**FUI1 – Uridine permease, Saccharomyces cerevisiae**

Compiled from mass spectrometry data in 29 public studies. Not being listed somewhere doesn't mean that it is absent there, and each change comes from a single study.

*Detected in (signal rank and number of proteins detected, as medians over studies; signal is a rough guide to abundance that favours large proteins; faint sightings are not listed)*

- cultured cells  no. 2200 of 3900 (18 studies, middle half 1700 to 2600)

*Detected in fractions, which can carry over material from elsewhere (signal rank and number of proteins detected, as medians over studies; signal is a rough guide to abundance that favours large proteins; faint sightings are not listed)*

- cultured cells, ER membranes, Elo3 immunoisolation  no. 400 of 2100 (1 study)
- cultured cells, 12,000 g pellet  no. 530 of 3600 (1 study)
- cultured cells, carbonate-washed membranes  no. 470 of 2900 (1 study)
- cultured cells, 6,000 g pellet  no. 740 of 4000 (1 study)
- cultured cells, vacuolar membrane  no. 610 of 2600 (1 study)
- cultured cells, ER membranes, Rtn1 immunoisolation  no. 490 of 1600 (1 study)
- cultured cells, insoluble fraction  no. 800 of 3300 (1 study)
- cultured cells, 24,000 g pellet  no. 860 of 3400 (1 study)
- cultured cells, 3,000 g pellet  no. 1100 of 3900 (1 study)
- cultured cells, 1,000 g pellet  no. 1200 of 3900 (1 study)

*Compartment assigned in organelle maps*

- plasma membrane  yeast cells

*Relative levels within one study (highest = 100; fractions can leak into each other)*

- fractions of cultured cells: ER membranes, Rtn1 immunoisolation 100, carbonate-washed membranes 72, crude membranes 29, whole 11
- fractions of cultured cells: 12,000 g pellet 100, 6,000 g pellet 90, 3,000 g pellet 61, 1,000 g pellet 53, down to 24,000 g pellet 52

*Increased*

- Hsf1 depletion with Msn2/Msn4 deletion vs control strain, at 37 °C for 30 min, in Saccharomyces cerevisiae anchor-away strain cells: 2.2× (n=3)
- 30 min recovery vs YPE growth, wild type, in Saccharomyces cerevisiae cells: 6.9× (n=3)
- 2 h recovery vs YPE growth, wild type, in Saccharomyces cerevisiae cells: 6.1× (n=3)
- antimycin A vs no antimycin A, 20 h glucose starvation, in haploid Saccharomyces cerevisiae cells grown in SCD medium: 3.4× (n=4)

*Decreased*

- tunicamycin (4 h) vs untreated, in wild-type Saccharomyces cerevisiae cells grown in SCD medium: 17× (n=4)
- rpn4 deletion vs wild type, both untreated, in wild-type Saccharomyces cerevisiae cells grown in SCD medium: 2× (n=4)
- tunicamycin (4 h) vs untreated, in rpn4 deletion cells, in wild-type Saccharomyces cerevisiae cells grown in SCD medium: 10× (n=4)
- nitrogen limitation (C/N 30) vs carbon limitation, in Saccharomyces cerevisiae chemostat cultures at dilution rate 0.2 per hour: 1.9× (n=2)
- nitrogen limitation (C/N 50) vs carbon limitation, in Saccharomyces cerevisiae chemostat cultures at dilution rate 0.2 per hour: 2.5× (n=2)
- nitrogen limitation (C/N 115) vs carbon limitation, in Saccharomyces cerevisiae chemostat cultures at dilution rate 0.2 per hour: 2.6× (n=2)
- Zeocin vs untreated, in wild-type cells, in chromatin fraction of alpha-factor G1-arrested Saccharomyces cerevisiae cells: 1.4× (n=3)
- 42 °C for 60 min vs 25 °C, wild type, in Saccharomyces cerevisiae cells: quantified only in WT pellet 25C (n=3)
- 37 °C for 60 min vs 25 °C, Hsf1-depleted Msn2/4-deleted cells, in Saccharomyces cerevisiae cells: quantified only in Mutant pellet 25C (n=3)
- desiccated and rehydrated soluble fraction vs total lysate, in clarified lysate of Saccharomyces cerevisiae BY4742 cells from log-phase culture: 2.1× (n=3)
- 8 mM DTT (2 h) vs untreated, in whole-cell homogenate of Saccharomyces cerevisiae (strain SSY122) cells grown in SCD medium: 2.6× (n=3)
- 2 ug/ml tunicamycin (3 h) vs untreated, in whole-cell homogenate of Saccharomyces cerevisiae (strain SSY122) cells grown in SCD medium: 4.1× (n=3)
- PSD1 overexpression import stress vs no stress, in whole-cell lysates of W303 yeast expressing V5-Pdr3: 1.8× (n=3)
- Su9 presequence-Mge1 vs native Mge1, both under PSD1 overexpression stress, in whole-cell lysates of W303 yeast expressing V5-Pdr3: 1.8× (n=3)
- glucose starvation in SC medium for 1 h vs exponential growth in glucose medium, in haploid Saccharomyces cerevisiae cells grown in SCD medium: 1.9× (n=4)
- glucose starvation in SC medium for 20 h vs exponential growth in glucose medium, in haploid Saccharomyces cerevisiae cells grown in SCD medium: 5.1× (n=4)
- prior heat shock vs no heat shock, 20 h glucose starvation with antimycin A, in haploid Saccharomyces cerevisiae cells grown in SCD medium: 2.1× (n=4)
- strain YSy764 vs wild-type BY4741, both in SC medium, in Saccharomyces cerevisiae cells: 1.5× (n=3)

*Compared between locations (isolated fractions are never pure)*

- Elo3-isolated ER membranes vs whole cell lysate, in Saccharomyces cerevisiae cells expressing Elo3 bait grown in SCD complete medium: 19× higher (n=3)
- Rtn1-isolated ER membranes vs whole cell lysate, in Saccharomyces cerevisiae cells expressing Rtn1 bait grown in SCD complete medium: 17× higher (n=3)

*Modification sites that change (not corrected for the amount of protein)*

- S11 phosphorylation (P38196): rapamycin for 1 h vs untreated, in npr1 deletion cells, in Saccharomyces cerevisiae cells grown in synthetic dextrose complete medium: 2.1× lower (n=3)
- S12 phosphorylation (P38196): rapamycin for 1 h vs untreated, in npr1 deletion cells, in Saccharomyces cerevisiae cells grown in synthetic dextrose complete medium: 2× lower (n=3)
- S32 phosphorylation (P38196): rapamycin for 1 h vs untreated, in npr1 deletion cells, in Saccharomyces cerevisiae cells grown in synthetic dextrose complete medium: 1.7× lower (n=3)
- S32 phosphorylation (P38196): starvation vs exponential growth, in Saccharomyces cerevisiae BY4741 cells: quantified only in Exponential (n=2)
- S4 and/or S12 phosphorylation (P38196): starvation vs exponential growth, in Saccharomyces cerevisiae BY4741 cells: quantified only in Exponential (n=2)
- S42 phosphorylation (P38196): rapamycin for 1 h vs untreated, in npr1 deletion cells, in Saccharomyces cerevisiae cells grown in synthetic dextrose complete medium: 1.7× lower (n=3)
- S42 phosphorylation (P38196): PKA inhibitor vs untreated, in exponential growth, in Saccharomyces cerevisiae cells grown in SD medium: 4.5× lower (n=3)
- S42 phosphorylation (P38196): 8 days of starvation vs exponential growth, both untreated, in Saccharomyces cerevisiae cells grown in SD medium: quantified only in exponential untreated (n=3)
- S42 phosphorylation (P38196): heat shock vs exponential growth, both untreated, in Saccharomyces cerevisiae cells grown in SD medium: 7.5× lower (n=3)
- S42 phosphorylation (P38196): nitrogen starvation vs exponential growth, wild type, in Saccharomyces cerevisiae wild-type cells grown in synthetic dextrose complete medium: 2× higher (n=6)
- S42 phosphorylation (P38196): starvation vs exponential growth, in Saccharomyces cerevisiae BY4741 cells: quantified only in Exponential (n=2)
- S56 phosphorylation (P38196): rapamycin for 1 h vs untreated, in npr1 deletion cells, in Saccharomyces cerevisiae cells grown in synthetic dextrose complete medium: 1.7× lower (n=3)
- S56 phosphorylation (P38196): PKA inhibitor vs untreated, in exponential growth, in Saccharomyces cerevisiae cells grown in SD medium: 2.7× lower (n=3)
- S56 phosphorylation (P38196): PKA inhibitor vs untreated, under heat shock, in Saccharomyces cerevisiae cells grown in SD medium: 6.3× lower (n=3)
- S56 phosphorylation (P38196): starvation vs exponential growth, in Saccharomyces cerevisiae BY4741 cells: quantified only in Exponential (n=2)
- S6 phosphorylation (P38196): rapamycin for 1 h vs untreated, in npr1 deletion cells, in Saccharomyces cerevisiae cells grown in synthetic dextrose complete medium: 2.5× lower (n=3)
- S6 phosphorylation (P38196): starvation vs exponential growth, in Saccharomyces cerevisiae BY4741 cells: quantified only in Exponential (n=2)
- T19 phosphorylation (P38196): rapamycin for 1 h vs untreated, in npr1 deletion cells, in Saccharomyces cerevisiae cells grown in synthetic dextrose complete medium: 2.2× lower (n=3)
- T29 phosphorylation (P38196): rapamycin for 1 h vs untreated, in npr1 deletion cells, in Saccharomyces cerevisiae cells grown in synthetic dextrose complete medium: 3.5× lower (n=3)
- T54 phosphorylation (P38196): heat shock vs exponential growth, both untreated, in Saccharomyces cerevisiae cells grown in SD medium: quantified only in heat shock untreated (n=3)
- T54 phosphorylation (P38196): starvation vs exponential growth, in Saccharomyces cerevisiae BY4741 cells: quantified only in Exponential (n=2)
- T61 phosphorylation (P38196): rapamycin for 1 h vs untreated, in npr1 deletion cells, in Saccharomyces cerevisiae cells grown in synthetic dextrose complete medium: 1.9× lower (n=3)
- T61 phosphorylation (P38196): starvation vs exponential growth, in Saccharomyces cerevisiae BY4741 cells: quantified only in Exponential (n=2)